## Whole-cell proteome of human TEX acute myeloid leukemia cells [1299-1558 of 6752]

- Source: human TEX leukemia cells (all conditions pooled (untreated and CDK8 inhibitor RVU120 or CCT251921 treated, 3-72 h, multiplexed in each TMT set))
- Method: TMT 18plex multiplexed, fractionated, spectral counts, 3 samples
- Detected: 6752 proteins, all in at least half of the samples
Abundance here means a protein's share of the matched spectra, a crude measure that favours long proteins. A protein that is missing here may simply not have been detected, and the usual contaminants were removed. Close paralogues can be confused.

1299. TRNT1 CCA tRNA nucleotidyltransferase 1, mitochondrial: 0.021%
1300. DHX8 ATP-dependent RNA helicase DHX8: 0.021%
1301. EIF2AK4 eIF-2-alpha kinase GCN2: 0.021%
1302. RABGGTA Geranylgeranyl transferase type-2 subunit alpha: 0.021%
1303. RPN2 Dolichyl-diphosphooligosaccharide--protein glycosyltransferase subunit 2: 0.021%
1304. RUFY1 RUN and FYVE domain-containing protein 1: 0.021%
1305. PPP2R2A Serine/threonine-protein phosphatase 2A 55 kDa regulatory subunit B alpha isoform: 0.021%
1306. NDUFA10 NADH dehydrogenase [ubiquinone] 1 alpha subcomplex subunit 10, mitochondrial: 0.021%
1307. NCBP1 Nuclear cap-binding protein subunit 1: 0.021%
1308. COPS3 COP9 signalosome complex subunit 3: 0.021%
1309. ARHGAP1 Rho GTPase-activating protein 1: 0.021%
1310. RPL34 Large ribosomal subunit protein eL34: 0.021%
1311. CCDC88B Coiled-coil domain-containing protein 88B: 0.021%
1312. PLOD1 Procollagen-lysine,2-oxoglutarate 5-dioxygenase 1: 0.021%
1313. CPT2 Carnitine O-palmitoyltransferase 2, mitochondrial: 0.021%
1314. ESYT2 Extended synaptotagmin-2: 0.021%
1315. SRSF5 Serine/arginine-rich splicing factor 5: 0.021%
1316. GAK Cyclin-G-associated kinase: 0.021%
1317. UBASH3B Ubiquitin-associated and SH3 domain-containing protein B: 0.021%
1318. RBM8A RNA-binding protein 8A: 0.021%
1319. ATP5PF ATP synthase peripheral stalk subunit F6, mitochondrial: 0.021%
1320. NUTF2 Nuclear transport factor 2: 0.021%
1321. KNTC1 Kinetochore-associated protein 1: 0.021%
1322. DYNC1I2 Cytoplasmic dynein 1 intermediate chain 2: 0.021%
1323. SLC25A12 Electrogenic aspartate/glutamate antiporter SLC25A12, mitochondrial: 0.021%
1324. CHMP4A Charged multivesicular body protein 4a: 0.021%
1325. NUP85 Nuclear pore complex protein Nup85: 0.021%
1326. FECH Ferrochelatase, mitochondrial: 0.021%
1327. SNAP23 Synaptosomal-associated protein 23: 0.021%
1328. WDR11 WD repeat-containing protein 11: 0.021%
1329. MAP2K2 Dual specificity mitogen-activated protein kinase kinase 2: 0.021%
1330. IST1 IST1 homolog: 0.021%
1331. AKT1/AKT3 RAC-alpha serine/threonine-protein kinase: 0.021%
1332. TXN Thioredoxin: 0.021%
1333. HDHD5 Haloacid dehalogenase-like hydrolase domain-containing 5: 0.021%
1334. RPL27 Large ribosomal subunit protein eL27: 0.021%
1335. PRG2 Bone marrow proteoglycan: 0.02%
1336. ERMP1 Endoplasmic reticulum metallopeptidase 1: 0.02%
1337. MDC1 Mediator of DNA damage checkpoint protein 1: 0.02%
1338. VPS11 Vacuolar protein sorting-associated protein 11 homolog: 0.02%
1339. PRPF3 U4/U6 small nuclear ribonucleoprotein Prp3: 0.02%
1340. GNL2 Nucleolar GTP-binding protein 2: 0.02%
1341. CDC73 Parafibromin: 0.02%
1342. PAPOLA/PAPOLB Poly(A) polymerase alpha: 0.02%
1343. CDC42 Cell division control protein 42 homolog: 0.02%
1344. RCN2 Reticulocalbin-2: 0.02%
1345. CMPK1 UMP-CMP kinase: 0.02%
1346. PCYT1A Choline-phosphate cytidylyltransferase A: 0.02%
1347. NUP153 Nuclear pore complex protein Nup153: 0.02%
1348. AGL Glycogen debranching enzyme: 0.02%
1349. NCF1B/NCF1C/NCF1 Putative neutrophil cytosol factor 1B: 0.02%
1350. SSBP1 Single-stranded DNA-binding protein, mitochondrial: 0.02%
1351. HPGD 15-hydroxyprostaglandin dehydrogenase [NAD(+)]: 0.02%
1352. TBC1D4 TBC1 domain family member 4: 0.02%
1353. SARS2 Serine--tRNA ligase, mitochondrial: 0.02%
1354. TIMM50 Mitochondrial import inner membrane translocase subunit TIM50: 0.02%
1355. MED12L/MED12 Mediator of RNA polymerase II transcription subunit 12-like protein: 0.02%
1356. RAB5C Ras-related protein Rab-5C: 0.02%
1357. NOL11 Nucleolar protein 11: 0.02%
1358. SCP2 Sterol carrier protein 2: 0.02%
1359. NCK1 SH2/SH3 adapter protein NCK1: 0.02%
1360. AIMP2 Aminoacyl tRNA synthase complex-interacting multifunctional protein 2: 0.02%
1361. GTF3C4 General transcription factor 3C polypeptide 4: 0.02%
1362. PSME4 Proteasome activator complex subunit 4: 0.02%
1363. NBEAL2 Neurobeachin-like protein 2: 0.02%
1364. TOMM34 Mitochondrial import receptor subunit TOM34: 0.02%
1365. CLIP1 CAP-Gly domain-containing linker protein 1: 0.02%
1366. GCC2 GRIP and coiled-coil domain-containing protein 2: 0.02%
1367. RAD21/RAD21L1 Double-strand-break repair protein rad21 homolog: 0.02%
1368. TKFC Triokinase/FMN cyclase: 0.02%
1369. RAC2/RHOQ/RHOJ Ras-related C3 botulinum toxin substrate 2: 0.02%
1370. EML4 Echinoderm microtubule-associated protein-like 4: 0.02%
1371. MAP1S Microtubule-associated protein 1S: 0.02%
1372. TBCD Tubulin-specific chaperone D: 0.02%
1373. ITGA6 Integrin alpha-6: 0.02%
1374. MAGOH/MAGOHB Protein mago nashi homolog: 0.02%
1375. HSDL2 Hydroxysteroid dehydrogenase-like protein 2: 0.02%
1376. NLN Neurolysin, mitochondrial: 0.02%
1377. RPS28 Small ribosomal subunit protein eS28: 0.02%
1378. VIRMA Protein virilizer homolog: 0.02%
1379. RIN3 Ras and Rab interactor 3: 0.02%
1380. HADH Hydroxyacyl-coenzyme A dehydrogenase, mitochondrial: 0.02%
1381. RPL28 Large ribosomal subunit protein eL28: 0.02%
1382. RANBP3 Ran-binding protein 3: 0.02%
1383. RPL32 Large ribosomal subunit protein eL32: 0.02%
1384. YTHDF2 YTH domain-containing family protein 2: 0.02%
1385. WASHC4 WASH complex subunit 4: 0.02%
1386. BYSL Bystin: 0.02%
1387. CMPK2 UMP-CMP kinase 2, mitochondrial: 0.02%
1388. BICD2 Protein bicaudal D homolog 2: 0.02%
1389. TERF2 Telomeric repeat-binding factor 2: 0.02%
1390. VBP1 Prefoldin subunit 3: 0.02%
1391. CLIC4 Chloride intracellular channel protein 4: 0.02%
1392. ACAP1 Arf-GAP with coiled-coil, ANK repeat and PH domain-containing protein 1: 0.02%
1393. SRP9 Signal recognition particle 9 kDa protein: 0.02%
1394. RPS23 Small ribosomal subunit protein uS12: 0.02%
1395. NAE1 NEDD8-activating enzyme E1 regulatory subunit: 0.02%
1396. ASPH Aspartyl/asparaginyl beta-hydroxylase: 0.02%
1397. ARPC5 Actin-related protein 2/3 complex subunit 5: 0.02%
1398. AIF1 Allograft inflammatory factor 1: 0.02%
1399. GNS N-acetylglucosamine-6-sulfatase: 0.02%
1400. NAPG Gamma-soluble NSF attachment protein: 0.02%
1401. CLINT1 Clathrin interactor 1: 0.02%
1402. PSMD5 26S proteasome non-ATPase regulatory subunit 5: 0.02%
1403. CTCF/CTCFL Transcriptional repressor CTCF: 0.02%
1404. PSMD9 26S proteasome non-ATPase regulatory subunit 9: 0.02%
1405. UBE4A Ubiquitin conjugation factor E4 A: 0.02%
1406. AK3 GTP:AMP phosphotransferase AK3, mitochondrial: 0.02%
1407. AP1G1 AP-1 complex subunit gamma-1: 0.02%
1408. SRPK1 SRSF protein kinase 1: 0.02%
1409. PPP1R7 Protein phosphatase 1 regulatory subunit 7: 0.02%
1410. SAFB2 Scaffold attachment factor B2: 0.02%
1411. CWC22 Pre-mRNA-splicing factor CWC22 homolog: 0.02%
1412. C4A/C4B Complement C4-A: 0.02%
1413. VPS26A Vacuolar protein sorting-associated protein 26A: 0.02%
1414. VPS39 Vam6/Vps39-like protein: 0.02%
1415. CDK12 Cyclin-dependent kinase 12: 0.02%
1416. CKM/CKB Creatine kinase M-type: 0.02%
1417. PCID2 PCI domain-containing protein 2: 0.02%
1418. OS9 Protein OS-9: 0.02%
1419. CLPTM1 Putative lipid scramblase CLPTM1: 0.02%
1420. AIP AH receptor-interacting protein: 0.02%
1421. ZCCHC8 Zinc finger CCHC domain-containing protein 8: 0.02%
1422. SPART Spartin: 0.02%
1423. IRF2BP2 Interferon regulatory factor 2-binding protein 2: 0.02%
1424. PPP1R10 Serine/threonine-protein phosphatase 1 regulatory subunit 10: 0.019%
1425. VPS41 Vacuolar protein sorting-associated protein 41 homolog: 0.019%
1426. POLR1B DNA-directed RNA polymerase I subunit RPA2: 0.019%
1427. ALDOB/ALDOC Fructose-bisphosphate aldolase B: 0.019%
1428. SLC25A5 ADP/ATP translocase 2: 0.019%
1429. RNH1 Ribonuclease inhibitor: 0.019%
1430. DTYMK Thymidylate kinase: 0.019%
1431. MED14 Mediator of RNA polymerase II transcription subunit 14: 0.019%
1432. RFC3 Replication factor C subunit 3: 0.019%
1433. EXOC6 Exocyst complex component 6: 0.019%
1434. RREB1/SALL2 Ras-responsive element-binding protein 1: 0.019%
1435. KPNA2 Importin subunit alpha-1: 0.019%
1436. HNRNPH2 Heterogeneous nuclear ribonucleoprotein H2: 0.019%
1437. NXF1 Nuclear RNA export factor 1: 0.019%
1438. PRP4K Serine/threonine-protein kinase PRP4 homolog: 0.019%
1439. RDX Radixin: 0.019%
1440. OSBPL8 Oxysterol-binding protein-related protein 8: 0.019%
1441. GALNT7 N-acetylgalactosaminyltransferase 7: 0.019%
1442. RBM4B RNA-binding protein 4B: 0.019%
1443. PSMD4 26S proteasome non-ATPase regulatory subunit 4: 0.019%
1444. SBDS Ribosome maturation protein SBDS: 0.019%
1445. RAVER1 Ribonucleoprotein PTB-binding 1: 0.019%
1446. DOCK7 Dedicator of cytokinesis protein 7: 0.019%
1447. CCDC22 Coiled-coil domain-containing protein 22: 0.019%
1448. SRI Sorcin: 0.019%
1449. NUP88 Nuclear pore complex protein Nup88: 0.019%
1450. GOLGA2 Golgin subfamily A member 2: 0.019%
1451. GSR Glutathione reductase, mitochondrial: 0.019%
1452. PGLS 6-phosphogluconolactonase: 0.019%
1453. PPP6R1 Serine/threonine-protein phosphatase 6 regulatory subunit 1: 0.019%
1454. EHD4 EH domain-containing protein 4: 0.019%
1455. SDHB Succinate dehydrogenase [ubiquinone] iron-sulfur subunit, mitochondrial: 0.019%
1456. ERCC2 General transcription and DNA repair factor IIH helicase subunit XPD: 0.019%
1457. ZPR1 Zinc finger protein ZPR1: 0.019%
1458. PLCB3 1-phosphatidylinositol 4,5-bisphosphate phosphodiesterase beta-3: 0.019%
1459. PDE2A/ACO1 cGMP-dependent 3',5'-cyclic phosphodiesterase: 0.019%
1460. RAB27B Ras-related protein Rab-27B: 0.019%
1461. FDPS Farnesyl pyrophosphate synthase: 0.019%
1462. DDX50 ATP-dependent RNA helicase DDX50: 0.019%
1463. LARP7 La-related protein 7: 0.019%
1464. NAP1L1 Nucleosome assembly protein 1-like 1: 0.019%
1465. DBR1 Lariat debranching enzyme: 0.019%
1466. RBBP6 E3 ubiquitin-protein ligase RBBP6: 0.019%
1467. SNRPGP15/SNRPG Putative small nuclear ribonucleoprotein G-like protein 15: 0.019%
1468. NACA/NACA4P Nascent polypeptide-associated complex subunit alpha, muscle-specific form: 0.019%
1469. HSPBP1 Hsp70-binding protein 1: 0.019%
1470. RBBP4 Histone-binding protein RBBP4: 0.019%
1471. EML3 Echinoderm microtubule-associated protein-like 3: 0.019%
1472. TUBGCP3 Gamma-tubulin complex component 3: 0.019%
1473. RBM34 RNA-binding protein 34: 0.019%
1474. SYTL1 Synaptotagmin-like protein 1: 0.019%
1475. CAPZA2 F-actin-capping protein subunit alpha-2: 0.019%
1476. PABPN1L/PABPN1 Embryonic polyadenylate-binding protein 2: 0.019%
1477. ADI1 Acireductone dioxygenase: 0.019%
1478. PMPCB Mitochondrial-processing peptidase subunit beta: 0.019%
1479. ADSS2/ADSS1 Adenylosuccinate synthetase isozyme 2: 0.019%
1480. DGKI/DGKZ Diacylglycerol kinase iota: 0.019%
1481. ACTR1B Beta-centractin: 0.019%
1482. MIPEP/ETNK2 Mitochondrial intermediate peptidase: 0.019%
1483. MATK Megakaryocyte-associated tyrosine-protein kinase: 0.019%
1484. NVL Nuclear valosin-containing protein-like: 0.019%
1485. FAF1 FAS-associated factor 1: 0.019%
1486. GYS1/GYS2 Glycogen [starch] synthase, muscle: 0.019%
1487. ARPC3 Actin-related protein 2/3 complex subunit 3: 0.019%
1488. AKR7A2/AKR7A3/AKR7L Aflatoxin B1 aldehyde reductase member 2: 0.019%
1489. NCLN BOS complex subunit NCLN: 0.019%
1490. TPP1 Tripeptidyl-peptidase 1: 0.019%
1491. NCAPH Condensin complex subunit 2: 0.019%
1492. TSN Translin: 0.019%
1493. CHMP4BP1/CHMP4C/CHMP4B Putative charged multivesicular body protein 4B-like protein CHMP4BP1: 0.019%
1494. SH3BGRL3 SH3 domain-binding glutamic acid-rich-like protein 3: 0.019%
1495. DAP3 Small ribosomal subunit protein mS29: 0.019%
1496. POGLUT2 Protein O-glucosyltransferase 2: 0.019%
1497. TBC1D15 TBC1 domain family member 15: 0.019%
1498. INPP5B Type II inositol 1,4,5-trisphosphate 5-phosphatase: 0.019%
1499. DDX20 Probable ATP-dependent RNA helicase DDX20: 0.019%
1500. GNA13 Guanine nucleotide-binding protein subunit alpha-13: 0.019%
1501. TBCE Tubulin-specific chaperone E: 0.019%
1502. ASL Argininosuccinate lyase: 0.019%
1503. COX5B Cytochrome c oxidase subunit 5B, mitochondrial: 0.019%
1504. PRDX5 Peroxiredoxin-5, mitochondrial: 0.019%
1505. PLRG1 Pleiotropic regulator 1: 0.019%
1506. MACROH2A2 Core histone macro-H2A.2: 0.019%
1507. COPE Coatomer subunit epsilon: 0.019%
1508. WDR12 Ribosome biogenesis protein WDR12: 0.019%
1509. PSMD8 26S proteasome non-ATPase regulatory subunit 8: 0.019%
1510. SPEN Msx2-interacting protein: 0.019%
1511. MRPL15 Large ribosomal subunit protein uL15m: 0.019%
1512. MORC3 MORC family CW-type zinc finger protein 3: 0.019%
1513. UBE2K Ubiquitin-conjugating enzyme E2 K: 0.019%
1514. GRWD1 Glutamate-rich WD repeat-containing protein 1: 0.019%
1515. SUCLG1 Succinate--CoA ligase [ADP/GDP-forming] subunit alpha, mitochondrial: 0.019%
1516. SIPA1 Signal-induced proliferation-associated protein 1: 0.019%
1517. LRSAM1 E3 ubiquitin-protein ligase LRSAM1: 0.019%
1518. SORL1 Sortilin-related receptor: 0.019%
1519. IWS1 Protein IWS1 homolog: 0.019%
1520. ERCC3 General transcription and DNA repair factor IIH helicase/translocase subunit XPB: 0.018%
1521. EBNA1BP2 Probable rRNA-processing protein EBP2: 0.018%
1522. IDH3B Isocitrate dehydrogenase [NAD] subunit beta, mitochondrial: 0.018%
1523. PPID Peptidyl-prolyl cis-trans isomerase D: 0.018%
1524. MRPL37 Large ribosomal subunit protein mL37: 0.018%
1525. PEPD Xaa-Pro dipeptidase: 0.018%
1526. RPS7 Small ribosomal subunit protein eS7: 0.018%
1527. SPCS2 Signal peptidase complex subunit 2: 0.018%
1528. KYAT3 Kynurenine--oxoglutarate transaminase 3: 0.018%
1529. HPCAL1/NCALD/HPCA Hippocalcin-like protein 1: 0.018%
1530. SRPRB Signal recognition particle receptor subunit beta: 0.018%
1531. HBS1L HBS1-like protein: 0.018%
1532. AASDHPPT L-aminoadipate-semialdehyde dehydrogenase-phosphopantetheinyl transferase: 0.018%
1533. PRKAR2A/PRKAR2B cAMP-dependent protein kinase type II-alpha regulatory subunit: 0.018%
1534. PDE12 2',5'-phosphodiesterase 12: 0.018%
1535. MFAP1 Microfibrillar-associated protein 1: 0.018%
1536. GEMIN4 Gem-associated protein 4: 0.018%
1537. ZNF638 Zinc finger protein 638: 0.018%
1538. VAV3 Guanine nucleotide exchange factor VAV3: 0.018%
1539. NDUFV2 NADH dehydrogenase [ubiquinone] flavoprotein 2, mitochondrial: 0.018%
1540. PSMB4 Proteasome subunit beta type-4: 0.018%
1541. AHCTF1 Protein ELYS: 0.018%
1542. STXBP3 Syntaxin-binding protein 3: 0.018%
1543. RNASEH2A Ribonuclease H2 subunit A: 0.018%
1544. UTP18 U3 small nucleolar RNA-associated protein 18 homolog: 0.018%
1545. DHX37 Probable ATP-dependent RNA helicase DHX37: 0.018%
1546. ERO1A ERO1-like protein alpha: 0.018%
1547. ACOX1 Peroxisomal acyl-coenzyme A oxidase 1: 0.018%
1548. BTF3 Transcription factor BTF3: 0.018%
1549. APPL2/APPL1 DCC-interacting protein 13-beta: 0.018%
1550. IPO9 Importin-9: 0.018%
1551. ANAPC1 Anaphase-promoting complex subunit 1: 0.018%
1552. ALDH16A1 Aldehyde dehydrogenase family 16 member A1: 0.018%
1553. KIF2C Kinesin-like protein KIF2C: 0.018%
1554. HOOK3 Protein Hook homolog 3: 0.018%
1555. PPIF Peptidyl-prolyl cis-trans isomerase F, mitochondrial: 0.018%
1556. TRMT1L tRNA (guanine(27)-N(2))-dimethyltransferase: 0.018%
1557. GMIP GEM-interacting protein: 0.018%
1558. SFSWAP Splicing factor, suppressor of white-apricot homolog: 0.018%